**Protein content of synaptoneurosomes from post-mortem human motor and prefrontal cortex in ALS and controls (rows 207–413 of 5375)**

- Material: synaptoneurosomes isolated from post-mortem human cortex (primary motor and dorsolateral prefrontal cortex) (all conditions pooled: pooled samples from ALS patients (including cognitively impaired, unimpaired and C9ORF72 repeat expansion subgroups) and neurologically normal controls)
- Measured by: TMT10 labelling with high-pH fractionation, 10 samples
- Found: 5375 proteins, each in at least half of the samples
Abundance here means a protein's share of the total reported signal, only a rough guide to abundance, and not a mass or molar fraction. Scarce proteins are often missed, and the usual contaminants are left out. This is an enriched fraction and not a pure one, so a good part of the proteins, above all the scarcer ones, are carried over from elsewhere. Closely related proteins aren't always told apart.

ALDOC: 800 ppm; HUWE1: 800 ppm; GDI2: 800 ppm; NCKAP1: 800 ppm; DLST: 790 ppm; CIT: 790 ppm; ATP5PO: 790 ppm; SIRPA/SIRPB1: 790 ppm; CACNA2D1: 790 ppm; SIRT2: 790 ppm; ATP6V1C1: 780 ppm.
ACLY: 780 ppm; NCL: 780 ppm; CRYAB: 770 ppm; KIF5C: 770 ppm; HSPH1: 770 ppm; UQCRC1: 760 ppm; DPP6: 760 ppm; AP3D1: 760 ppm; FMNL2: 760 ppm; EEA1: 750 ppm; DNM3: 750 ppm.
DDAH1: 750 ppm; ACAT1: 750 ppm; ECHS1: 750 ppm; KIF21A: 740 ppm; EHD3: 740 ppm; NEFH: 740 ppm; C3: 740 ppm; ATP2B4: 740 ppm; PRDX1: 740 ppm; CCT6A: 740 ppm; SLC12A5: 740 ppm.
PC: 730 ppm; DLG4: 730 ppm; GNAI2: 720 ppm; P4HB: 720 ppm; LRP1: 720 ppm; GOT1: 720 ppm; VPS13C: 720 ppm; ALDH5A1: 720 ppm; SLC1A2: 710 ppm; MOG: 710 ppm; AMPH: 710 ppm.
SNAP91: 710 ppm; CTSD: 710 ppm; RTN1: 710 ppm; PRKCB: 710 ppm; PGAM1: 700 ppm; YWHAH: 700 ppm; DCLK1: 700 ppm; LONP1: 700 ppm; TPI1: 700 ppm; NDUFA9: 700 ppm; ALDH7A1: 700 ppm.
NRCAM: 700 ppm; GDI1: 700 ppm; MYH14: 690 ppm; ALDH1L1: 690 ppm; PFKM: 690 ppm; NDUFV1: 690 ppm; HYOU1: 690 ppm; TPM1: 680 ppm; RAB1B: 680 ppm; UBA1: 680 ppm; PDE2A: 680 ppm.
PRKCE: 670 ppm; SLC8A2: 670 ppm; SYN2: 670 ppm; RPH3A: 660 ppm; USP9X: 660 ppm; NDUFA10: 660 ppm; TF: 660 ppm; GARS1: 660 ppm; TAGLN3: 660 ppm; ATL1: 650 ppm; ABAT: 650 ppm.
STX1A: 650 ppm; DSP: 650 ppm; ATP5PB: 650 ppm; CDC42BPB: 650 ppm; CISD1: 650 ppm; SEPTIN5: 650 ppm; RAB3A: 650 ppm; USP5: 640 ppm; ALDH6A1: 640 ppm; GPRIN1: 640 ppm; RUFY3: 640 ppm.
PPP3CA: 630 ppm; CALR: 630 ppm; QDPR: 630 ppm; IGSF8: 630 ppm; CNDP2: 630 ppm; CBR1: 630 ppm; SAMM50: 620 ppm; LGALS1: 620 ppm; LDHA: 620 ppm; FSCN1: 620 ppm; SV2A: 620 ppm.
CCT3: 620 ppm; FLOT2: 620 ppm; PLXNA1: 620 ppm; MT-CO2: 620 ppm; PYGM: 620 ppm; TMOD2: 610 ppm; MTHFD1: 610 ppm; CAP2: 610 ppm; TPPP: 610 ppm; NDUFS2: 610 ppm; GANAB: 610 ppm.
LETM1: 610 ppm; TNC: 610 ppm; HTT: 600 ppm; CLIP2: 600 ppm; PRDX5: 600 ppm; SYP: 600 ppm; CCT7: 600 ppm; ME3: 600 ppm; ATP1B2: 600 ppm; PRDX2: 600 ppm; SV2B: 600 ppm.
DNM1L: 590 ppm; ACTN2: 590 ppm; SOD1: 590 ppm; DPYSL5: 590 ppm; AP2A2: 590 ppm; NPTN: 590 ppm; WDR7: 590 ppm; SND1: 590 ppm; PITPNA: 590 ppm; CASKIN1: 590 ppm; HADHB: 590 ppm.
CALM3/CALM2/CALM1: 590 ppm; SEPTIN4: 590 ppm; BCAN: 590 ppm; CCT4: 580 ppm; WDR1: 580 ppm; CYCS: 580 ppm; BAIAP2: 580 ppm; ADD1: 580 ppm; H1-4: 580 ppm; UQCRB: 580 ppm; SEPTIN3: 580 ppm.
SPTB: 580 ppm; OPCML: 580 ppm; TPP2: 570 ppm; SDHB: 570 ppm; PPP2R1A: 570 ppm; DCTN2: 570 ppm; CTNNB1: 570 ppm; SCN2A: 570 ppm; RAB7A: 570 ppm; CCT2: 570 ppm; CAP1: 570 ppm.
ATAD3A: 560 ppm; AHNAK2: 560 ppm; OXR1: 560 ppm; IARS2: 560 ppm; UBB/UBC: 560 ppm; RAB6A: 560 ppm; TRAP1: 560 ppm; NF1: 560 ppm; HSPA4L: 560 ppm; RTN3: 560 ppm; SPTBN4: 560 ppm.
HP/HPR: 560 ppm; ATP6V0D1: 560 ppm; IPO5: 560 ppm; NME2/NME2P1: 550 ppm; MAP4: 550 ppm; VPS13A: 550 ppm; AIFM1: 550 ppm; PRKDC: 550 ppm; CNTNAP2: 550 ppm; TCP1: 550 ppm; SOD2: 550 ppm.
MTCL3: 540 ppm; PADI2: 540 ppm; VCL: 540 ppm; CRYM: 540 ppm; LGI1: 540 ppm; CD9: 530 ppm; MADD: 530 ppm; GATD3: 530 ppm; AHCY: 530 ppm; PALM: 530 ppm; SLC4A10: 530 ppm.
ATP2B3: 530 ppm; DARS1: 530 ppm; AHNAK: 530 ppm; ANLN: 530 ppm; SHANK3: 530 ppm; KPNB1: 520 ppm; VPS35: 520 ppm; SEPTIN9: 520 ppm; EEF1G: 520 ppm; STMN1: 520 ppm; USP14: 520 ppm.
PFKL: 520 ppm; SCRN1: 510 ppm; PI4KA: 510 ppm; IQSEC1: 510 ppm; ACTC1/ACTA1: 510 ppm; TALDO1: 510 ppm; ALDH4A1: 510 ppm; ACOT7: 510 ppm; ACACA: 510 ppm.